## Negative elongation factor C/D (NELFCD), Homo sapiens [Q8IXH7] (entries 1 to 282 of 564)

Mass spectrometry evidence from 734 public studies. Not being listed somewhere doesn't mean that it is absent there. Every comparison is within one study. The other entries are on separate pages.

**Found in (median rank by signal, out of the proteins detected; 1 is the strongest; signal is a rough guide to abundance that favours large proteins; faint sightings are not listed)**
* NCI-H660 cells	#890 of 9500 (1 study)
* hematopoietic stem cells	#750 of 3500 (1 study)
* ReN-derived astrocytes	#700 of 2300 (1 study)
* QBI-293 cells	#1200 of 7000 (1 study)
* HMy2.C1R cells	#1300 of 7700 (1 study)
* Flp-In 293 cells	#1300 of 7700 (1 study)
* OCI-Ly1 cells	#1300 of 7900 (1 study)
* CD4+ CAR-T cells	#1100 of 5100 (1 study)
* imBMEP-A cells	#940 of 3500 (1 study)
* glioma stem cells	#1400 of 7000 (3 studies, 1300 to 4100)
* SNU-C5 cells (Homo sapiens with Escherichia coli)	#1600 of 9100 (1 study)
* WaGa cells (Homo sapiens with Merkel cell polyomavirus)	#1100 of 4200 (1 study)
* Huh7 xenograft tumor (Homo sapiens with Mus musculus)	#1200 of 4400 (1 study)
* SaOS-2 cells	#1400 of 5400 (2 studies, 1200 to 1500)
* SNU-C5 cells	#1700 of 8000 (1 study)
* NCI-H1568 cells	#1600 of 7200 (1 study)
* Ewing sarcoma xenograft tumors (Homo sapiens with Mus musculus)	#1400 of 5600 (1 study)
* melanoma	#1700 of 7400 (2 studies, 1600 to 1700)
* PeTa cells	#1200 of 3700 (1 study)
* 1BR3-hTERT cells	#1700 of 7400 (1 study)
* medulloblastoma	#1800 of 7700 (2 studies, 1400 to 2100)
* DU145 cells	#1600 of 6200 (2 studies, 1300 to 1900)
* blastocyst	#1500 of 5800 (1 study)
* cervical squamous cell carcinoma cells	#1600 of 6300 (1 study)
* AMO-1 cells	#1500 of 5300 (1 study)
* Flp-In T-REx 293 cells	#1900 of 8300 (1 study)
* HL-60 cells	#1600 of 5700 (3 studies, 1300 to 1800)
* LS180 cells	#2200 of 11000 (1 study)
* LM2 cells	#1800 of 7400 (1 study)
* LNCaP cells	#1700 of 6300 (5 studies, 1600 to 2600)
* Panc 10.05 cells	#1600 of 5500 (1 study)
* 1321N1 cells	#2300 of 11000 (1 study)
* iPSC-derived neuronal cells	#1900 of 7600 (1 study)
* ES-2 cells	#1600 of 4800 (1 study)
* MKL-1 cells (Homo sapiens with Merkel cell polyomavirus)	#1400 of 3900 (1 study)
* hTERT RPE-1 cells	#2000 of 7800 (2 studies, 1600 to 2400)
* MDA-MB-231-LM2 cells	#1700 of 5600 (1 study)
* stem cell-derived islets	#1500 of 4700 (1 study)
* ventricular zone	#1200 of 2600 (1 study)
* HEK293A cells	#1500 of 4400 (1 study)
* GSC456 glioblastoma stem cells	#1900 of 7000 (1 study)
* SUM159PT cells	#1700 of 5600 (5 studies, 1300 to 3800)
* iPSC-derived cardiac cells	#1900 of 6800 (1 study)
* EA.hy926 cells	#2100 of 7900 (2 studies, 1900 to 2300)
* SeAx cells	#1400 of 3500 (1 study)
* MM.1S cells	#1800 of 5900 (7 studies, 1200 to 3000)
* TIG-3 cells	#1900 of 6700 (1 study)
* medulloblastoma tumor	#2200 of 8300 (1 study)
* MUTZ-3 cells	#1500 of 4200 (1 study)
* SK-BR-3 cells	#1800 of 5600 (1 study)
* NALM-6 cells	#2200 of 8100 (1 study)
* LS1034 cells	#2100 of 7900 (1 study)
* K562 cells	#1900 of 6100 (21 studies, middle half 1300 to 2400)
* EBC-1 cells	#1700 of 5000 (2 studies, 1100 to 2400)
* A673 cells	#1900 of 5900 (2 studies, 1500 to 2200)
* A2780 cells	#2100 of 7300 (3 studies, 1900 to 2500)
* PSN1 cells	#2300 of 8900 (1 study)
* mobilized peripheral blood CD34+ cells	#2200 of 8300 (1 study)
* mammary epithelial and breast cancer cell lines	#1600 of 4300 (1 study)
* pancreatic cancer cells	#1900 of 5900 (2 studies, 1700 to 2100)
* H441 cells	#2200 of 7600 (3 studies, 2000 to 2300)
* MM6 cells	#1900 of 5900 (1 study)
* OE33 cells	#1700 of 4600 (2 studies, 1200 to 2200)
* TEX cells	#2100 of 6800 (1 study)
* NB4 cells	#1800 of 4900 (2 studies, 1700 to 1800)
* Ewing sarcoma cells	#2200 of 7300 (1 study)
* HMC3 cells	#2300 of 8100 (2 studies, 1600 to 3000)
* HEK293 Flp-In cells	#2300 of 8400 (1 study)
* EOL-1 cells	#2000 of 5900 (1 study)
* NIH:OVCAR-3 cells	#1800 of 4900 (1 study)
* SK-MEL-147 cells	#2300 of 8000 (1 study)
* induced pluripotent stem cells	#2300 of 7700 (14 studies, middle half 2000 to 2800)
* SW620 cells	#2100 of 6800 (3 studies, 1400 to 3200)
* SKM-1 cells	#2000 of 6000 (1 study)
* leukemic stem/progenitor cells	#2300 of 7800 (1 study)
* SW1463 cells	#2400 of 8600 (1 study)
* 143B cells	#1800 of 4500 (1 study)
* IGROV1 cells	#1900 of 5200 (1 study)
* lung adenocarcinoma cells	#2200 of 7100 (2 studies, 1700 to 2800)
* HT-29 cells	#2400 of 8300 (4 studies, 1500 to 2600)
* prostate tumor orthograft (Homo sapiens with Mus musculus)	#1400 of 3000 (1 study)
* NCI-H1975 cells	#2400 of 7900 (1 study)
* AsPC-1 cells	#2000 of 5300 (2 studies, 1700 to 2200)
* iPSC-derived neural cells	#2400 of 8300 (1 study)
* RKO cells	#2200 of 6500 (6 studies, 1400 to 2300)
* U1 cells (Homo sapiens with Human immunodeficiency virus 1)	#2200 of 6400 (1 study)
* iPSC-derived midbrain progenitor cells	#2200 of 6700 (1 study)
* KM12 cells	#2000 of 5500 (2 studies, 1500 to 2500)
* lymphoma cell lines	#2600 of 9100 (1 study)
* Jurkat cells	#2200 of 6500 (14 studies, middle half 2000 to 2600)
* glioblastoma cells	#2500 of 8700 (2 studies)
* peripheral blood leukocytes	#1700 of 4100 (1 study)
* UM-UC-3 cells	#1700 of 4100 (2 studies, 1300 to 2200)
* HAP1 cells	#2300 of 7100 (11 studies, middle half 1900 to 2600)
* cultured cancer cells	#2500 of 8300 (1 study)
* EGI-1 cells	#2100 of 5800 (1 study)
* skin tumor	#2200 of 6500 (1 study)
* JJN-3 cells	#2500 of 8400 (1 study)
* SH-SY5Y cells	#2400 of 7500 (12 studies, middle half 2200 to 2900)
* U2OS cells	#2000 of 5400 (17 studies, middle half 1800 to 2600)
* MCF-7 cells	#2000 of 5400 (23 studies, middle half 1700 to 2400)
* Caco-2 cells	#2000 of 5200 (5 studies, 1900 to 2800)
* HEK293T cells	#2200 of 6300 (30 studies, middle half 2000 to 2900)
* testis	#2100 of 5700 (1 study)
* SK-N-BE(2) cells	#2200 of 6600 (2 studies)
* prostate cancer organoids	#2300 of 7100 (1 study)
* BT-474 cells	#2100 of 5800 (4 studies, 1400 to 2400)
* MDA-MB-468 cells	#2500 of 8200 (2 studies, 2100 to 2900)
* diffuse intrinsic pontine glioma cells	#1400 of 2600 (1 study)
* MV4-11 cells	#2200 of 6300 (6 studies, 1900 to 2800)
* A375R cells	#2100 of 5600 (1 study)
* IMR-90 cells	#2400 of 7500 (1 study)
* differentiated neural progenitor cells	#2100 of 5900 (1 study)
* ALL-SIL cells	#1600 of 3300 (1 study)
* HEK293T cells (Homo sapiens with Severe acute respiratory syndrome coronavirus 2)	#2000 of 5200 (1 study)
* astrocytes (Homo sapiens with Human immunodeficiency virus 1 with Severe acute respiratory syndrome coronavirus 2)	#2100 of 5600 (1 study)
* HBLAK cells	#1400 of 2400 (1 study)
* PLB-985 cells	#2200 of 5900 (1 study)
* RT-112 cells	#1400 of 2600 (1 study)
* T-ALL cells	#2400 of 7500 (1 study)
* OECM-1 cells	#2300 of 6700 (1 study)
* A431 cells	#2500 of 7900 (3 studies, 2300 to 3000)
* HEK293 cells	#2400 of 6900 (35 studies, middle half 2000 to 3300)
* BLM cells	#2500 of 7700 (1 study)
* iPS cells	#1800 of 3800 (4 studies, 1500 to 2900)
* 22Rv1 cells	#2100 of 5600 (6 studies, 1500 to 2600)
* A549 cells (Homo sapiens with Human adenovirus C serotype 5)	#2100 of 5600 (1 study)
* MCF7 and T47D cells	#2400 of 7400 (1 study)
* JHOC-5 cells	#2400 of 6900 (2 studies, 2200 to 2500)
* T47D cells	#2000 of 5200 (6 studies, 1100 to 4100)
* prostate cancer cells	#2600 of 8400 (2 studies, 2400 to 2800)
* HCT116 cells	#2200 of 5800 (27 studies, middle half 1900 to 2300)
* chronic lymphocytic leukemia cells	#1800 of 3800 (3 studies, 1700 to 2500)
* COR-L24 cells	#2600 of 8500 (1 study)
* KG-1a cells	#2200 of 6000 (1 study)
* LGG275 astrocytoma cells	#2100 of 5300 (1 study)
* H1299 cells	#2500 of 7300 (3 studies, 2400 to 4200)
* tumor pericytes	#2200 of 5600 (1 study)
* organotypic epidermis	#2400 of 6700 (1 study)
* pericytes (Homo sapiens with Severe acute respiratory syndrome coronavirus 2)	#2300 of 6500 (1 study)
* KYSE-270 cells	#2600 of 8300 (1 study)
* OVCAR-3 cells	#2700 of 8700 (2 studies, 2300 to 3100)
* Merkel cell carcinoma xenograft tumor (Homo sapiens with Mus musculus)	#3000 of 11000 (1 study)
* NCI-H929 cells	#2700 of 8500 (1 study)
* LX-2 cells	#2500 of 7300 (2 studies, 1500 to 3500)
* MOLM-13 cells	#2600 of 7600 (2 studies, 2400 to 2700)
* H460 cells	#2400 of 6500 (1 study)
* neural stem cells	#2700 of 8400 (2 studies, 2600 to 2800)
* SW480 cells	#2500 of 6900 (7 studies, 2000 to 3700)
* THP-1 cells	#2300 of 6000 (11 studies, middle half 2300 to 2700)
* D283 Med cells	#2900 of 9600 (1 study)
* Hs 578T cells	#2200 of 5500 (1 study)
* naive pluripotent stem cells	#1900 of 4300 (1 study)
* MNT-1 cells	#2300 of 5800 (2 studies, 1900 to 2600)
* stem cell-derived cerebral organoids	#2200 of 5600 (1 study)
* SK-MEL-28 cells	#3100 of 11000 (1 study)
* MOLT-4 cells	#2300 of 6100 (1 study)
* MEL202 R625G-DEG cells	#2700 of 7900 (1 study)
* pericytes (Homo sapiens with Human immunodeficiency virus 1 with Severe acute respiratory syndrome coronavirus 2)	#2400 of 6500 (1 study)
* SET-2 cells	#2300 of 5900 (1 study)
* GAMG cells	#2500 of 7000 (2 studies, 2100 to 2900)
* A375 cells	#2300 of 6000 (13 studies, middle half 2100 to 2900)
* jejunal enteroids	#2500 of 6700 (1 study)
* OVCAR-8 cells	#2400 of 6300 (2 studies, 1900 to 2900)
* NBL-S cells	#1900 of 3900 (1 study)
* HaCaT cells (Homo sapiens with Human alphaherpesvirus 1)	#2300 of 5800 (1 study)
* peripheral blood leukemia cells	#2300 of 5600 (3 studies, 1900 to 2300)
* SK-N-BE(2) cells (Homo sapiens with Human alphaherpesvirus 3)	#2300 of 5600 (1 study)
* lung tumor	#2500 of 6800 (2 studies, 2000 to 3000)
* OPM-2 cells	#2700 of 8100 (1 study)
* memory T cells	#2300 of 5500 (1 study)
* H1944 cells	#1600 of 2700 (1 study)
* PNT1A cells	#2200 of 5300 (1 study)
* dermal microvascular endothelial cells	#2500 of 6700 (2 studies, 1600 to 3400)
* HUVEC	#2700 of 7500 (4 studies, 2600 to 2800)
* Huh7 cells	#2600 of 7300 (10 studies, middle half 1700 to 3200)
* trophectoderm-like cells	#2900 of 8600 (1 study)
* HPAC cells	#2400 of 6100 (1 study)
* Burkitt lymphoma tumor	#2200 of 4900 (1 study)
* MO3.13 cells	#1700 of 3200 (1 study)
* cortical plate	#1600 of 2600 (1 study)
* cerebral organoids	#2400 of 6100 (6 studies, 1300 to 2800)
* T24 cells	#2700 of 7700 (2 studies, 2500 to 2900)
* SNU-387 cells	#2500 of 6300 (2 studies, 1100 to 3800)
* CD34+ hematopoietic stem/progenitor cells	#2600 of 7000 (1 study)
* astrocytes (Homo sapiens with Severe acute respiratory syndrome coronavirus 2)	#2300 of 5600 (1 study)
* LP-1 cells	#2800 of 8100 (1 study)
* iPSC-derived endothelial cells	#2600 of 6700 (1 study)
* KURAMOCHI cells	#2200 of 5100 (1 study)
* iPSC-derived podocytes	#1800 of 3400 (1 study)
* CD4+ T cells	#2800 of 7700 (2 studies, 1800 to 3800)
* HepG2 cells	#2600 of 6700 (17 studies, middle half 2400 to 2800)
* Mast97 cells	#3000 of 8700 (1 study)
* AC16 cells	#2600 of 6500 (2 studies, 1800 to 3400)
* brain endothelial cells	#2900 of 8500 (1 study)
* Mono-Mac-6 cells	#2500 of 6000 (1 study)
* UT-7 cells	#2400 of 5900 (1 study)
* SF188 cells	#1700 of 2800 (1 study)
* Calu-3 cells	#2800 of 7400 (2 studies, 2500 to 3000)
* mammary xenograft tumor (Homo sapiens with Mus musculus)	#2900 of 8100 (1 study)
* neural progenitor cells	#2700 of 7300 (3 studies, 2200 to 3400)
* NLF cells	#1900 of 3600 (1 study)
* KG-1 cells	#2500 of 6000 (1 study)
* MAST109 cells	#3000 of 8700 (1 study)
* RD cells	#2800 of 7700 (2 studies, 2600 to 3000)
* JeKo-1 cells	#2400 of 5500 (1 study)
* KM12SM cells	#2600 of 6700 (1 study)
* MFM223 and MDA-MB-231 cells	#2700 of 6900 (1 study)
* Hep3B2.1-7 cells	#2600 of 6600 (1 study)
* MIA PaCa-2 cells	#2500 of 6100 (8 studies, middle half 2400 to 2600)
* HaCaT cells	#3000 of 8400 (3 studies, 2400 to 3100)
* RS4;11 cells	#2500 of 5800 (1 study)
* MelJuSo cells	#2300 of 5000 (2 studies, 2100 to 2500)
* ACH-3P cells	#1700 of 2600 (1 study)
* T cells	#2100 of 4100 (4 studies, 1900 to 3100)
* patient-derived tumoroids	#2700 of 6600 (1 study)
* fibroblasts (Homo sapiens with Human betaherpesvirus 5)	#2700 of 6900 (1 study)
* SD-1 cells	#2500 of 5700 (1 study)
* colorectal tumor	#2900 of 8000 (2 studies, 2600 to 3300)
* telencephalic organoids	#2500 of 5900 (1 study)
* CD34+ bone marrow cells	#2100 of 4100 (1 study)
* MCF7-TR cells	#1800 of 3100 (1 study)
* Calu-3 cells (Homo sapiens with Severe acute respiratory syndrome coronavirus 2)	#2800 of 7400 (4 studies, 2500 to 3300)
* DLD-1 cells	#2700 of 6600 (5 studies, 2000 to 4000)
* RPMI-8226 cells	#2600 of 6200 (2 studies, 2100 to 3000)
* ME-1 cells	#2500 of 5800 (1 study)
* BJ-5ta cells	#2600 of 6400 (1 study)
* peripheral blood AML blasts	#2400 of 5500 (1 study)
* SK-N-BE(2)-C cells	#2300 of 4700 (1 study)
* LUHMES cells	#2300 of 4700 (2 studies, 2100 to 2400)
* U937 cells	#2600 of 6100 (4 studies, 2200 to 2900)
* NB1 cells	#3000 of 8300 (2 studies, 2500 to 3600)
* KCNR cells	#3100 of 8700 (1 study)
* MDA-MB-231 cells	#2400 of 5300 (22 studies, middle half 2100 to 2700)
* Kasumi-1 cells	#2200 of 4500 (3 studies, 1700 to 2400)
* naive T cells	#2400 of 5400 (1 study)
* ML-2 cells	#2500 of 5800 (1 study)
* DAOY cells	#2600 of 5900 (2 studies, 2500 to 2600)
* HepAD38 cells	#2200 of 4400 (1 study)
* brain	#2700 of 6300 (1 study)
* kidney endothelial cells	#3100 of 8500 (1 study)
* SW1990 cells	#2800 of 7000 (1 study)
* KM12C cells	#2800 of 6800 (1 study)
* ovarian tumor	#2900 of 7300 (3 studies, 2400 to 3700)
* astrocytes	#2500 of 5600 (1 study)
* BE(2)-C cells	#2900 of 7400 (1 study)
* pericytes	#2700 of 6500 (1 study)
* AML blasts	#2400 of 5000 (1 study)
* gastric cancer cell lines	#2900 of 7500 (1 study)
* Capan-2 cells	#2400 of 4900 (1 study)
* LN-229 cells	#1800 of 2900 (1 study)
* OCI-AML3 cells	#2200 of 4100 (3 studies, 1900 to 2900)
* OVSAHO cells	#2400 of 5000 (1 study)
* kidney organoids	#2100 of 3800 (2 studies, 2000 to 2300)
* BT-20 cells	#2200 of 4000 (1 study)
* Ramos cells	#2800 of 6600 (3 studies, 2700 to 2900)
* UMRC-2 cells	#1700 of 2400 (1 study)
* HT-1080 cells	#2800 of 6600 (4 studies, 2600 to 3000)
* HPB-ALL cells	#2000 of 3200 (1 study)
* U-87 MG cells	#3100 of 7900 (2 studies, 2700 to 3400)
* SK-OV-3 cells	#2400 of 4800 (3 studies, 1900 to 2500)
* colon	#2600 of 5600 (2 studies)
* KARPAS-45 cells	#2000 of 3400 (1 study)
* HEL92.1.7 cells	#2600 of 5800 (1 study)
* colon organoids	#3000 of 7500 (1 study)
* iPSC-derived cardiomyocyte differentiation culture	#2300 of 4400 (1 study)
* PC-3 cells	#2800 of 6400 (9 studies, middle half 2400 to 3100)
* induced regulatory T cells	#2100 of 3500 (1 study)
* iPSC-derived myoblasts	#2600 of 5700 (1 study)
* OCI-AML5 cells	#2700 of 5900 (1 study)
* SEM cells	#3200 of 8100 (1 study)
* HCT-15 cells	#2700 of 5900 (2 studies, 2500 to 2900)
* A1847 cells	#2300 of 4400 (1 study)
* QH cells	#2100 of 3500 (1 study)
* aortic endothelial cells	#3200 of 8600 (1 study)
* skin	#2500 of 5200 (3 studies, 2200 to 3400)
* embryoid bodies	#3000 of 7200 (1 study)
* CD4+CCR6+ T cells	#2500 of 5000 (1 study)
* HSB-2 cells	#2000 of 3300 (1 study)
* N/TERT-1 keratinocytes	#2900 of 6900 (1 study)
* CaOV3 cells	#2500 of 5000 (1 study)
* pancreatic stellate cells	#2300 of 4200 (1 study)